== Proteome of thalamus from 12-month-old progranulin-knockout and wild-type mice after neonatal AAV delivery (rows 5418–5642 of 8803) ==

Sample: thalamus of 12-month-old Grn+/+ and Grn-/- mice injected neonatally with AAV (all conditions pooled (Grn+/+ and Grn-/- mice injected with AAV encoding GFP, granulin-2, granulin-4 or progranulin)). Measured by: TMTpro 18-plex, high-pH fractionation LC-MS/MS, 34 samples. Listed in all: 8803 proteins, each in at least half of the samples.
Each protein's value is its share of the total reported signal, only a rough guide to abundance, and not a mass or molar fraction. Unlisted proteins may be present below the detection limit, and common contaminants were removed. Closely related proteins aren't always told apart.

symbol,description,share (ppm)
Ids,Sulfatase domain-containing protein,20
Itfg2,KICSTOR complex protein ITFG2,20
Adck5,Uncharacterized aarF domain-containing protein kinase 5,20
Fam151b,Protein FAM151B,20
Igsf11,Immunoglobulin superfamily member 11,20
Rhof,Rho-related GTP-binding protein RhoF,20
Usp22,Ubiquitin carboxyl-terminal hydrolase 22,20
Lgals3bp,Galectin-3-binding protein,20
Cwf19l1,CWF19-like protein 1,20
Zc3h11a,zf-CCCH_3 domain-containing protein,20
Pik3c2a,Phosphatidylinositol 4-phosphate 3-kinase C2 domain-containing subunit alpha,20
Scaf4,SR-related and CTD-associated factor 4,20
Gprin2,G protein-regulated inducer of neurite outgrowth 2,20
Lmbrd1,Lysosomal cobalamin transport escort protein LMBD1,20
Lamb1,Laminin B1 subunit 1,19
Icam1,Ig-like domain-containing protein,19
Cep131,Centrosomal protein of 131 kDa,19
Tmco1,Calcium load-activated calcium channel,19
Mdga1,MAM domain-containing glycosylphosphatidylinositol anchor protein 1,19
Tlk2,Serine/threonine-protein kinase tousled-like 2,19
Tcirg1,V-type proton ATPase subunit a,19
Lpp,Lipoma-preferred partner homolog,19
Slc4a1ap,"Solute carrier family 4 (anion exchanger), member 1, adaptor protein",19
Casp3,Caspase-3,19
Slc25a53,"Solute carrier family 25, member 53",19
Fxn,Fxn protein,19
Mmaa,"Methylmalonic aciduria type A homolog, mitochondrial",19
Psen1,Presenilin-1,19
Dcaf6,DDB1- and CUL4-associated factor 6,19
Gtf2f1,General transcription factor IIF subunit 1,19
Samd4b,Protein Smaug homolog 2,19
Lgals3,Galectin,19
Fam13c,"Family with sequence similarity 13, member C",19
Sgsm2,Small G protein signaling modulator 2,19
Anp32b,Acidic leucine-rich nuclear phosphoprotein 32 family member B,19
Hikeshi,Protein Hikeshi,19
Mospd2,Motile sperm domain-containing protein 2,19
Mrps11,Small ribosomal subunit protein uS11m,19
Efnb2,Ephrin-B2,19
Hebp2,Heme-binding protein 2,19
Bcl2l2,Bcl-2-like protein 2,19
Cpq,Carboxypeptidase Q,19
Plgrkt,Plasminogen receptor (KT),19
Arrb2,Arrestin_C domain-containing protein,19
Tns2,Tensin-2,19
Aaas,WD_REPEATS_REGION domain-containing protein,19
Ppp2r1b,Serine/threonine-protein phosphatase 2A 65 kDa regulatory subunit A beta isoform,19
Fhl2,Four and a half LIM domains protein 2,19
Porcn,Protein-serine O-palmitoleoyltransferase porcupine,19
Chd8,Chromodomain-helicase-DNA-binding protein 8,19
Atg13,Autophagy-related protein 13,19
Dhx32,Putative pre-mRNA-splicing factor ATP-dependent RNA helicase DHX32,19
Coil,Coilin,19
Sdhaf2,"Succinate dehydrogenase assembly factor 2, mitochondrial",19
Lyn,Tyrosine-protein kinase,19
Atg101,Autophagy-related protein 101,19
Kctd17,Potassium channel tetramerisation domain-containing 17,19
Tmem177,Transmembrane protein 177,19
Paqr4,Progestin and adipoQ receptor family member 4,19
Q7M084,"Kininogen, LMW",19
Sema4g,Semaphorin-4G,19
Washc3,WASH complex subunit 3,19
Nfat5,Nuclear factor of activated T-cells 5,19
Zc3hc1,Nuclear-interacting partner of ALK,19
Prorsd1,Prolyl-tRNA synthetase associated domain-containing protein 1,19
Ddx58,Ddx58 protein,19
Rspry1,RING finger and SPRY domain-containing protein 1,19
Dffa,DNA fragmentation factor subunit alpha,19
Hacl1,2-hydroxyacyl-CoA lyase 1,19
Cdh19,"Cadherin 19, type 2",19
Tspan15,Tetraspanin-15,19
Mrto4,mRNA turnover protein 4 homolog,19
R3hdm1,R3hdm1 protein,19
Orc2,Origin recognition complex subunit 2,19
Sh3rf1,E3 ubiquitin-protein ligase SH3RF1,19
Gapdh,Glyceraldehyde-3-phosphate dehydrogenase,19
Ctcf,Uncharacterized protein,19
Mul1,Mitochondrial ubiquitin ligase activator of NFKB 1,19
Trmt5,tRNA (guanine(37)-N(1))-methyltransferase,19
Gpat4,Glycerol-3-phosphate acyltransferase 4,19
Rnf220,E3 ubiquitin-protein ligase Rnf220,19
Trmt10c,tRNA methyltransferase 10 homolog C,19
Tbl1x,F-box-like/WD repeat-containing protein TBL1X,19
Rnf11,RING finger protein 11,19
Dnah9,"Dynein, axonemal, heavy chain 9",19
Urgcp,MKIAA1507 protein,19
Usp30,Ubiquitin carboxyl-terminal hydrolase 30,19
Atp1a4,Sodium/potassium-transporting ATPase subunit alpha-4,19
Ppp1r8,Nuclear inhibitor of protein phosphatase 1,19
Slc1a1,Amino acid transporter,19
Fbxl20,F-box/LRR-repeat protein 20,19
Ccnyl1,Cyclin-Y-like protein 1,19
Thoc3,THO complex subunit 3,18
Camk2n2,Calcium/calmodulin-dependent protein kinase II inhibitor 2,18
Celf6,CUGBP Elav-like family member 6,18
Smpd4,Sphingomyelin phosphodiesterase 4,18
Tfe3,Transcription factor E3,18
Cyp20a1,Cytochrome P450 20A1,18
Srp54c,Signal recognition particle 54 kDa protein,18
Fbxo44,F-box only protein 44,18
Abl1,Tyrosine-protein kinase ABL1,18
Phf3,PHD finger protein 3,18
Borcs6,BLOC-1-related complex subunit 6,18
Mast3,Microtubule-associated serine/threonine-protein kinase 3,18
Prpf38b,Pre-mRNA-splicing factor 38B,18
Sh3pxd2b,SH3 and PX domains 2B,18
Mblac1,Metallo-beta-lactamase domain-containing protein 1,18
Irak1,Interleukin-1 receptor-associated kinase 1,18
Ube2g1,Ubiquitin-conjugating enzyme E2 G1,18
Nkrf,NF-kappa-B-repressing factor,18
Itga7,Integrin alpha-7,18
Fermt3,Fermitin family homolog 3,18
Cwc27,Spliceosome-associated protein CWC27 homolog,18
Tspan18,Tetraspanin-18,18
Rprd1b,Regulation of nuclear pre-mRNA domain-containing protein 1B,18
Apoa2,Apolipoprotein A-II,18
Avp,Vasopressin-neurophysin 2-copeptin,18
Elp5,Elongator complex protein 5,18
Znf423,Zinc finger protein 423,18
Gbp2,Guanylate-binding protein 2,18
Kifc2,Kinesin-like protein,18
0610009B22Rik,RIKEN cDNA 0610009B22 gene,18
Arap2,"Arf-GAP with Rho-GAP domain, ANK repeat and PH domain-containing protein 2",18
Polr2d,DNA-directed RNA polymerase II subunit RPB4,18
Atg12,Ubiquitin-like protein ATG12,18
Zcchc17,Uncharacterized protein,18
Mtcl2,Microtubule cross-linking factor 2,18
Lpcat3,Lysophospholipid acyltransferase 5,18
Tnks,Poly [ADP-ribose] polymerase tankyrase-1,18
Gjb1,Gap junction beta-1 protein,18
Smim12,Small integral membrane protein 12,18
Ube2d1,Ubiquitin-conjugating enzyme E2 D1,18
Rabac1,Prenylated Rab acceptor protein 1,18
Ulk1,Serine/threonine-protein kinase,18
Qtrt1,Queuine tRNA-ribosyltransferase catalytic subunit 1,18
Pianp,PILR alpha-associated neural protein,18
Serhl,Serine hydrolase-like protein,18
Parl,"Presenilin-associated rhomboid-like protein, mitochondrial",18
Rpa3,Replication protein A 14 kDa subunit,18
Cx3cl1,SCY domain-containing protein,18
Coq8b,"Atypical kinase COQ8B, mitochondrial",18
Eef1akmt2,EEF1A lysine methyltransferase 2,18
Casq2,Calsequestrin-2,18
Shisa4,Protein shisa-4,18
Ca10,Carbonic anhydrase-related protein 10,18
Atp23,Mitochondrial inner membrane protease ATP23,18
Lrfn3,Leucine-rich repeat and fibronectin type-III domain-containing protein 3,18
Slc25a36,Solute carrier family 25 member 36,18
Tgfb1i1,Transforming growth factor beta-1-induced transcript 1 protein,18
Unc79,Protein unc-79 homolog,18
Lsp1,Lymphocyte-specific protein 1,18
Phkg2,"Phosphorylase b kinase gamma catalytic chain, liver/testis isoform",18
Dlgap2,Disks large-associated protein 2,18
Mturn,Maturin,18
Tmem130,Transmembrane protein 130,18
Pecam1,Uncharacterized protein,18
Rbbp6,E3 ubiquitin-protein ligase RBBP6,18
Nubp1,Cytosolic Fe-S cluster assembly factor NUBP1,18
Rhobtb2,Uncharacterized protein,18
Smg6,Telomerase-binding protein EST1A,18
Gstt2,Glutathione S-transferase theta-2,18
Slc22a17,Solute carrier family 22 member 17,18
Slc30a7,Zinc transporter 7,18
Gtf3c3,"General transcription factor IIIC, polypeptide 3",18
Kcnq3,Potassium voltage-gated channel subfamily KQT member 3,18
Dab2,Disabled homolog 2,18
Cyp7b1,Uncharacterized protein,18
Chd3,Chromodomain helicase DNA-binding protein 3,18
Nop16,Nucleolar protein 16,18
Ift70b,Intraflagellar transport protein 70B,18
Gas2,Growth arrest-specific protein 2,18
Hykk,Hydroxylysine kinase,18
Lig3,DNA ligase,18
Dcaf5,DDB1- and CUL4-associated factor 5,18
Dda1,DET1- and DDB1-associated protein 1,17
Rnf181,E3 ubiquitin-protein ligase RNF181,17
Cttnbp2nl,CTTNBP2 N-terminal-like protein,17
Psmb8,Proteasome subunit beta type-8,17
Dennd11,DENN domain-containing protein 11,17
Atp2a3,Calcium-transporting ATPase,17
Rbms1,"RNA-binding motif, single-stranded-interacting protein 1",17
Smim15,Small integral membrane protein 15,17
Hrg,Histidine-rich glycoprotein,17
Chka,Choline kinase alpha,17
Slc5a3,Sodium/myo-inositol cotransporter,17
Rbx1,E3 ubiquitin-protein ligase RBX1,17
Ctbs,Di-N-acetylchitobiase,17
Gne,Bifunctional UDP-N-acetylglucosamine 2-epimerase/N-acetylmannosamine kinase,17
Prkch,Protein kinase C eta type,17
Rapgef3,Rap guanine nucleotide exchange factor 3,17
Rrs1,Ribosome biogenesis regulatory protein,17
Xpo4,Exportin-4,17
Rsph4a,Radial spoke head protein 4 homolog A,17
Tmem201,Uncharacterized protein,17
Galns,N-acetylgalactosamine-6-sulfatase,17
Rragd,Ras-related GTP-binding protein D,17
Lsm1,U6 snRNA-associated Sm-like protein LSm1,17
Zc3hav1,Zinc finger CCCH-type antiviral protein 1,17
Fam98c,"Family with sequence similarity 98, member C",17
Ctr9,Ctr9 protein,17
Tnfaip8l3,Tumor necrosis factor alpha-induced protein 8-like protein 3,17
Ncoa1,Nuclear receptor coactivator 1,17
Fdx2,"Ferredoxin-2, mitochondrial",17
Pycard,Apoptosis-associated speck-like protein containing a CARD,17
Dgat1,Diacylglycerol O-acyltransferase 1,17
Trmt1,tRNA (guanine(26)-N(2))-dimethyltransferase,17
Zbtb20,Zinc finger and BTB domain-containing protein 20,17
Itih4,"Inter alpha-trypsin inhibitor, heavy chain 4",17
Cltc,Cltc protein,17
Gas2l1,GAS2-like protein 1,17
Mtrfr,Mitochondrial translation release factor in rescue,17
Eeig1,Early estrogen-induced gene 1 protein,17
Ddx25,ATP-dependent RNA helicase DDX25,17
Sike1,Suppressor of IKBKE 1,17
Phka2,"Phosphorylase b kinase regulatory subunit alpha, liver isoform",17
Dcaf1,DDB1- and CUL4-associated factor 1,17
Slc29a2,Equilibrative nucleoside transporter 2,17
Atp11b,Phospholipid-transporting ATPase IF,17
Armc9,LisH domain-containing protein ARMC9,17
F2,Prothrombin,17
Fuca2,Plasma alpha-L-fucosidase,17
Ckm,Creatine kinase M-type,17
Tbc1d1,TBC1 domain family member 1,17
Svip,Small VCP/p97-interacting protein,17
Adgrb2,Adhesion G protein-coupled receptor B2,17